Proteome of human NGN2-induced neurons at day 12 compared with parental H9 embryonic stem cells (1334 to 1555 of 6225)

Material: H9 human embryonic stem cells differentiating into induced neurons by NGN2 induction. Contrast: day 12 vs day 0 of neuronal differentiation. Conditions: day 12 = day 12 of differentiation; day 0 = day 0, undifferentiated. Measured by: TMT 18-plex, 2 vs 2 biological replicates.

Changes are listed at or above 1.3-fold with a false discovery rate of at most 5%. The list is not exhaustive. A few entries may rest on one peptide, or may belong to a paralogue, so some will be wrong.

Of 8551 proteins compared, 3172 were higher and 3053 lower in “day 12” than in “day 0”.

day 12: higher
TET2 (Methylcytosine dioxygenase TET2) [4.2×, 2/2 agree]
SEMA6B (Semaphorin-6B) [4.2×, 2/2 agree]
AADAT (Kynurenine/alpha-aminoadipate aminotransferase, mitochondrial) [4.2×, 2/2 agree]
USP30 (Ubiquitin carboxyl-terminal hydrolase 30) [4.1×, 2/2 agree]
PDZD2 (PDZ domain-containing protein 2) [4.1×, 2/2 agree]
SCG3 (Secretogranin-3) [4.1×, 2/2 agree]
OSBPL7 (Oxysterol-binding protein-related protein 7) [4.1×, 2/2 agree]
FHIT (Bis(5'-adenosyl)-triphosphatase) [4.1×, 2/2 agree]
MARCKSL1 (MARCKS-related protein) [4.1×, 2/2 agree]
CLCN6 (H(+)/Cl(-) exchange transporter 6) [4.1×, 2/2 agree]
SDK2 (Protein sidekick-2) [4.1×, 2/2 agree]
TECPR1 (Tectonin beta-propeller repeat-containing protein 1) [4.1×, 2/2 agree]
DOCK11 (Dedicator of cytokinesis protein 11) [4.1×, 2/2 agree]
ZHX1 (Zinc fingers and homeoboxes protein 1) [4.1×, 2/2 agree]
PITPNM2 (Membrane-associated phosphatidylinositol transfer protein 2) [4.1×, 2/2 agree]
DYNLL1 (Dynein light chain 1, cytoplasmic) [4.1×, 2/2 agree]
PPP3CC (Serine/threonine-protein phosphatase 2B catalytic subunit gamma isoform) [4.1×, 2/2 agree]
PRXL2A (Peroxiredoxin-like 2A) [4.1×, 2/2 agree]
GDAP1 (Ganglioside-induced differentiation-associated protein 1) [4×, 2/2 agree]
RGS7 (Regulator of G-protein signaling 7) [4×, 2/2 agree]
COX6A1 (Cytochrome c oxidase subunit 6A1, mitochondrial) [4×, 2/2 agree]
UBE3B (Ubiquitin-protein ligase E3B) [4×, 2/2 agree]
CDH2 (Cadherin-2) [4×, 2/2 agree]
VAMP2 (Vesicle-associated membrane protein 2) [4×, 2/2 agree]
ACOX2 (Peroxisomal acyl-coenzyme A oxidase 2) [4×, 2/2 agree]
NAXD (ATP-dependent (S)-NAD(P)H-hydrate dehydratase) [4×, 2/2 agree]
ZNF362 (Zinc finger protein 362) [4×, 2/2 agree]
SSBP4 (Single-stranded DNA-binding protein 4) [4×, 2/2 agree]
PGAP1 (GPI inositol-deacylase) [4×, 2/2 agree]
TIGD1 (Tigger transposable element-derived protein 1) [4×, 2/2 agree]
ENO3 (Beta-enolase) [4×, 2/2 agree]
PLEKHG1 (Pleckstrin homology domain-containing family G member 1) [4×, 2/2 agree]
INPP5F (Phosphatidylinositide phosphatase SAC2) [4×, 2/2 agree]
PCYOX1L (Prenylcysteine oxidase 1-like) [4×, 2/2 agree]
LOXL1 (Lysyl oxidase homolog 1) [4×, 2/2 agree]
AGA (N(4)-(beta-N-acetylglucosaminyl)-L-asparaginase) [4×, 2/2 agree]
BCL2 (Apoptosis regulator Bcl-2) [4×, 2/2 agree]
ZNF516 (Zinc finger protein 516) [4×, 2/2 agree]
BCL7A (B-cell CLL/lymphoma 7 protein family member A) [4×, 2/2 agree]
PLCD1 (1-phosphatidylinositol 4,5-bisphosphate phosphodiesterase delta-1) [4×, 2/2 agree]
GXYLT2 (Glucoside xylosyltransferase 2) [4×, 2/2 agree]
NUDT18 (8-oxo-dGDP phosphatase NUDT18) [4×, 2/2 agree]
AGPAT4 (1-acyl-sn-glycerol-3-phosphate acyltransferase delta) [4×, 2/2 agree]
PHPT1 (14 kDa phosphohistidine phosphatase) [4×, 2/2 agree]
COL4A2 (Collagen alpha-2(IV) chain) [4×, 2/2 agree]
SLC16A7 (Monocarboxylate transporter 2) [3.9×, 2/2 agree]
MECP2 (Methyl-CpG-binding protein 2) [3.9×, 2/2 agree]
CPQ (Carboxypeptidase Q) [3.9×, 2/2 agree]
H6PD (GDH/6PGL endoplasmic bifunctional protein) [3.9×, 2/2 agree]
CIRBP (Cold-inducible RNA-binding protein) [3.9×, 2/2 agree]
RABEP1 (Rab GTPase-binding effector protein 1) [3.9×, 2/2 agree]
SSH1 (Protein phosphatase Slingshot homolog 1) [3.9×, 2/2 agree]
ACTN3 (Alpha-actinin-3) [3.9×, 2/2 agree]
AGPAT3 (1-acyl-sn-glycerol-3-phosphate acyltransferase gamma) [3.9×, 2/2 agree]
UFC1 (Ubiquitin-fold modifier-conjugating enzyme 1) [3.9×, 2/2 agree]
LAMC1 (Laminin subunit gamma-1) [3.9×, 2/2 agree]
TINAGL1 (Tubulointerstitial nephritis antigen-like) [3.9×, 2/2 agree]
SUN2 (SUN domain-containing protein 2) [3.9×, 2/2 agree]
SRR (Serine racemase) [3.9×, 2/2 agree]
TTC28 (Tetratricopeptide repeat protein 28) [3.9×, 2/2 agree]
TTC7B (Tetratricopeptide repeat protein 7B) [3.9×, 2/2 agree]
PRDX5 (Peroxiredoxin-5, mitochondrial) [3.9×, 2/2 agree]
ENDOD1 (Endonuclease domain-containing 1 protein) [3.9×, 2/2 agree]
LANCL1 (Glutathione S-transferase LANCL1) [3.9×, 2/2 agree]
TMEM38B (Trimeric intracellular cation channel type B) [3.9×, 2/2 agree]
NRXN1 (Neurexin-1) [3.9×, 2/2 agree]
SMAP2 (Stromal membrane-associated protein 2) [3.9×, 2/2 agree]
SPARC (SPARC) [3.9×, 2/2 agree]
MPPED2 (Metallophosphoesterase MPPED2) [3.9×, 2/2 agree]
TIAM2 (Rho guanine nucleotide exchange factor TIAM2) [3.8×, 2/2 agree]
NECAB1 (N-terminal EF-hand calcium-binding protein 1) [3.8×, 2/2 agree]
PABPC5 (Polyadenylate-binding protein 5) [3.8×, 2/2 agree]
GALC (Galactocerebrosidase) [3.8×, 2/2 agree]
DENND2B (DENN domain-containing protein 2B) [3.8×, 2/2 agree]
TBC1D20 (TBC1 domain family member 20) [3.8×, 2/2 agree]
FLYWCH2 (FLYWCH family member 2) [3.8×, 2/2 agree]
RAP1GDS1 (Rap1 GTPase-GDP dissociation stimulator 1) [3.8×, 2/2 agree]
TM7SF2 (Delta(14)-sterol reductase TM7SF2) [3.8×, 2/2 agree]
TGM2 (Protein-glutamine gamma-glutamyltransferase 2) [3.8×, 2/2 agree]
SULF1 (Extracellular sulfatase Sulf-1) [3.8×, 2/2 agree]
GUCY1B1 (Guanylate cyclase soluble subunit beta-1) [3.8×, 2/2 agree]
NOVA1 (RNA-binding protein Nova-1) [3.8×, 2/2 agree]
LNPEP (Leucyl-cystinyl aminopeptidase) [3.8×, 2/2 agree]
NRP2 (Neuropilin-2) [3.8×, 2/2 agree]
NAPA (Alpha-soluble NSF attachment protein) [3.8×, 2/2 agree]
TTLL7 (Tubulin polyglutamylase TTLL7) [3.8×, 2/2 agree]
FMNL2 (Formin-like protein 2) [3.8×, 2/2 agree]
RFX2 (DNA-binding protein RFX2) [3.8×, 2/2 agree]
CDH11 (Cadherin-11) [3.7×, 2/2 agree]
ENGASE (Cytosolic endo-beta-N-acetylglucosaminidase) [3.7×, 2/2 agree]
PPP1R12B (Protein phosphatase 1 regulatory subunit 12B) [3.7×, 2/2 agree]
ANK2 (Ankyrin-2) [3.7×, 2/2 agree]
CCDC50 (Coiled-coil domain-containing protein 50) [3.7×, 2/2 agree]
ATP6V0A1 (V-type proton ATPase 116 kDa subunit a 1) [3.7×, 2/2 agree]
CPPED1 (Serine/threonine-protein phosphatase CPPED1) [3.7×, 2/2 agree]
ZFTRAF1 (Zinc finger TRAF-type-containing protein 1) [3.7×, 2/2 agree]
CBFB (Core-binding factor subunit beta) [3.7×, 2/2 agree]
HSD17B8 ((3R)-3-hydroxyacyl-CoA dehydrogenase) [3.7×, 2/2 agree]
MYH1 (Myosin-1) [3.7×, 2/2 agree]
HSPA12B (Heat shock 70 kDa protein 12B) [3.7×, 2/2 agree]
SLC25A14 (Brain mitochondrial carrier protein 1) [3.7×, 2/2 agree]
CLTB (Clathrin light chain B) [3.7×, 2/2 agree]
REPS2 (RalBP1-associated Eps domain-containing protein 2) [3.7×, 2/2 agree]
ARL2BP (ADP-ribosylation factor-like protein 2-binding protein) [3.7×, 2/2 agree]
USP31 (Ubiquitin carboxyl-terminal hydrolase 31) [3.7×, 2/2 agree]
GATM (Glycine amidinotransferase, mitochondrial) [3.7×, 2/2 agree]
GDPD1 (Lysophospholipase D GDPD1) [3.7×, 2/2 agree]
CAMKV (CaM kinase-like vesicle-associated protein) [3.7×, 2/2 agree]
SEZ6 (Seizure protein 6 homolog) [3.7×, 2/2 agree]
PCDHGB4 (Protocadherin gamma-B4) [3.6×, 2/2 agree]
TRIM62 (E3 ubiquitin-protein ligase TRIM62) [3.6×, 2/2 agree]

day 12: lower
CKS1B (Cyclin-dependent kinases regulatory subunit 1) [3.6×, 2/2 agree]
UTP6 (U3 small nucleolar RNA-associated protein 6 homolog) [3.6×, 2/2 agree]
ARHGAP18 (Rho GTPase-activating protein 18) [3.6×, 2/2 agree]
EIF5B (Eukaryotic translation initiation factor 5B) [3.6×, 2/2 agree]
ADGRV1 (Adhesion G-protein coupled receptor V1) [3.5×, 2/2 agree]
ZNF281 (Zinc finger protein 281) [3.5×, 2/2 agree]
DDX27 (Probable ATP-dependent RNA helicase DDX27) [3.5×, 2/2 agree]
PRKAR1B (cAMP-dependent protein kinase type I-beta regulatory subunit) [3.5×, 2/2 agree]
ZNF845 (Zinc finger protein 845) [3.5×, 2/2 agree]
ZNF680 (Zinc finger protein 680) [3.5×, 2/2 agree]
RGL3 (Ral guanine nucleotide dissociation stimulator-like 3) [3.5×, 2/2 agree]
ANXA11 (Annexin A11) [3.5×, 2/2 agree]
PEX26 (Peroxisome assembly protein 26) [3.5×, 2/2 agree]
YTHDC2 (3'-5' RNA helicase YTHDC2) [3.5×, 2/2 agree]
LUZP1 (Leucine zipper protein 1) [3.5×, 2/2 agree]
ZNF496 (Zinc finger protein 496) [3.5×, 2/2 agree]
DHCR24 (Delta(24)-sterol reductase) [3.5×, 2/2 agree]
TXLNG (Gamma-taxilin) [3.5×, 2/2 agree]
TLK1 (Serine/threonine-protein kinase tousled-like 1) [3.5×, 2/2 agree]
HDAC10 (Polyamine deacetylase HDAC10) [3.5×, 2/2 agree]
WNK2 (Serine/threonine-protein kinase WNK2) [3.5×, 2/2 agree]
FGF13 (Fibroblast growth factor 13) [3.5×, 2/2 agree]
CYB5R2 (NADH-cytochrome b5 reductase 2) [3.5×, 2/2 agree]
APLP2 (Amyloid beta precursor like protein 2) [3.5×, 2/2 agree]
PLS1 (Plastin-1) [3.5×, 2/2 agree]
CENPH (Centromere protein H) [3.5×, 2/2 agree]
SERPINH1 (Serpin H1) [3.5×, 2/2 agree]
PDE5A (cGMP-specific 3',5'-cyclic phosphodiesterase) [3.5×, 2/2 agree]
RASSF3 (Ras association domain-containing protein 3) [3.5×, 2/2 agree]
EMG1 (Ribosomal RNA small subunit methyltransferase NEP1) [3.5×, 2/2 agree]
PDF (Peptide deformylase, mitochondrial) [3.5×, 2/2 agree]
MYSM1 (Deubiquitinase MYSM1) [3.5×, 2/2 agree]
ABT1 (Activator of basal transcription 1) [3.5×, 2/2 agree]
C8orf33 (UPF0488 protein C8orf33) [3.5×, 2/2 agree]
RPF2 (Ribosome production factor 2 homolog) [3.5×, 2/2 agree]
DNAJC21 (DnaJ homolog subfamily C member 21) [3.5×, 2/2 agree]
DDX10 (Probable ATP-dependent RNA helicase DDX10) [3.5×, 2/2 agree]
TLN1 (Talin-1) [3.5×, 2/2 agree]
DNA2 (DNA replication ATP-dependent helicase/nuclease DNA2) [3.4×, 2/2 agree]
ACACA (Acetyl-CoA carboxylase 1) [3.4×, 2/2 agree]
NSD1 (Histone-lysine N-methyltransferase, H3 lysine-36 specific) [3.4×, 2/2 agree]
ZNF358 (Zinc finger protein 358) [3.4×, 2/2 agree]
PTCD2 (Pentatricopeptide repeat-containing protein 2, mitochondrial) [3.4×, 2/2 agree]
NOP16 (Nucleolar protein 16) [3.4×, 2/2 agree]
MAN1A1 (Mannosyl-oligosaccharide 1,2-alpha-mannosidase IA) [3.4×, 2/2 agree]
SINHCAF (SIN3-HDAC complex-associated factor) [3.4×, 2/2 agree]
EPB41L4B (Band 4.1-like protein 4B) [3.4×, 2/2 agree]
SPAG5 (Sperm-associated antigen 5) [3.4×, 2/2 agree]
TBRG4 (FAST kinase domain-containing protein 4) [3.4×, 2/2 agree]
ZNF622 (Cytoplasmic 60S subunit biogenesis factor ZNF622) [3.4×, 2/2 agree]
SLX9 (Ribosome biogenesis protein SLX9 homolog) [3.4×, 2/2 agree]
TIMM13 (Mitochondrial import inner membrane translocase subunit Tim13) [3.4×, 2/2 agree]
POLR1B (DNA-directed RNA polymerase I subunit RPA2) [3.4×, 2/2 agree]
CDK5RAP1 (Mitochondrial tRNA methylthiotransferase CDK5RAP1) [3.4×, 2/2 agree]
RBM41 (RNA-binding protein 41) [3.4×, 2/2 agree]
TMEM131L (Transmembrane protein 131-like) [3.4×, 2/2 agree]
OIP5 (Protein Mis18-beta) [3.4×, 2/2 agree]
MAP4K2 (Mitogen-activated protein kinase kinase kinase kinase 2) [3.4×, 2/2 agree]
IPO4 (Importin-4) [3.4×, 2/2 agree]
WDR12 (Ribosome biogenesis protein WDR12) [3.4×, 2/2 agree]
CBY1 (Protein chibby homolog 1) [3.4×, 2/2 agree]
COL6A2 (Collagen alpha-2(VI) chain) [3.4×, 2/2 agree]
FADS2 (Acyl-CoA 6-desaturase) [3.4×, 2/2 agree]
MMP16 (Matrix metalloproteinase-16) [3.4×, 2/2 agree]
NSG1 (Neuronal vesicle trafficking-associated protein 1) [3.4×, 2/2 agree]
ASPM (Abnormal spindle-like microcephaly-associated protein) [3.4×, 2/2 agree]
RECQL4 (ATP-dependent DNA helicase Q4) [3.4×, 2/2 agree]
MFSD3 (Major facilitator superfamily domain-containing protein 3) [3.4×, 2/2 agree]
NUFIP1 (FMR1-interacting protein NUFIP1) [3.3×, 2/2 agree]
BLM (RecQ-like DNA helicase BLM) [3.3×, 2/2 agree]
GPT2 (Alanine aminotransferase 2) [3.3×, 2/2 agree]
SHCBP1 (SHC SH2 domain-binding protein 1) [3.3×, 2/2 agree]
STARD4 (StAR-related lipid transfer protein 4) [3.3×, 2/2 agree]
CCDC86 (Coiled-coil domain-containing protein 86) [3.3×, 2/2 agree]
CAD (Multifunctional protein CAD) [3.3×, 2/2 agree]
SHROOM3 (Protein Shroom3) [3.3×, 2/2 agree]
POLE2 (DNA polymerase epsilon subunit 2) [3.3×, 2/2 agree]
RFWD3 (E3 ubiquitin-protein ligase RFWD3) [3.3×, 2/2 agree]
CMTM8 (CKLF-like MARVEL transmembrane domain-containing protein 8) [3.3×, 2/2 agree]
MACIR (Macrophage immunometabolism regulator) [3.3×, 2/2 agree]
CHAF1B (Chromatin assembly factor 1 subunit B) [3.3×, 2/2 agree]
DNASE2 (Deoxyribonuclease-2-alpha) [3.3×, 2/2 agree]
IVNS1ABP (Influenza virus NS1A-binding protein) [3.3×, 2/2 agree]
PM20D2 (Xaa-Arg dipeptidase) [3.3×, 2/2 agree]
MAP9 (Microtubule-associated protein 9) [3.3×, 2/2 agree]
RPUSD4 (Pseudouridylate synthase RPUSD4, mitochondrial) [3.3×, 2/2 agree]
UTP14A (U3 small nucleolar RNA-associated protein 14 homolog A) [3.3×, 2/2 agree]
IPMK (Inositol polyphosphate multikinase) [3.3×, 2/2 agree]
RRS1 (Ribosome biogenesis regulatory protein homolog) [3.3×, 2/2 agree]
G2E3 (G2/M phase-specific E3 ubiquitin-protein ligase) [3.3×, 2/2 agree]
CEP170B (Centrosomal protein of 170 kDa protein B) [3.3×, 2/2 agree]
MYCN (N-myc proto-oncogene protein) [3.3×, 2/2 agree]
CLK4 (Dual specificity protein kinase CLK4) [3.3×, 2/2 agree]
DIAPH1 (Protein diaphanous homolog 1) [3.3×, 2/2 agree]
CEP43 (Centrosomal protein 43) [3.3×, 2/2 agree]
WDR36 (WD repeat-containing protein 36) [3.3×, 2/2 agree]
WDR74 (WD repeat-containing protein 74) [3.3×, 2/2 agree]
LTV1 (Protein LTV1 homolog) [3.3×, 2/2 agree]
NME2P1 (Putative nucleoside diphosphate kinase) [3.3×, 2/2 agree]
CHTF8 (Chromosome transmission fidelity protein 8 homolog) [3.3×, 2/2 agree]
MPZL1 (Myelin protein zero-like protein 1) [3.3×, 2/2 agree]
CBR1 (Carbonyl reductase [NADPH] 1) [3.2×, 2/2 agree]
NPEPL1 (Probable aminopeptidase NPEPL1) [3.2×, 2/2 agree]
SAV1 (Protein salvador homolog 1) [3.2×, 2/2 agree]
ZFP36L1 (mRNA decay activator protein ZFP36L1) [3.2×, 2/2 agree]
AURKAIP1 (Small ribosomal subunit protein mS38) [3.2×, 2/2 agree]
ASF1B (Histone chaperone ASF1B) [3.2×, 2/2 agree]
ZDHHC7 (Palmitoyltransferase ZDHHC7) [3.2×, 2/2 agree]
FASTKD3 (FAST kinase domain-containing protein 3, mitochondrial) [3.2×, 2/2 agree]
KLHL7 (Kelch-like protein 7) [3.2×, 2/2 agree]
PXN (Paxillin) [3.2×, 2/2 agree]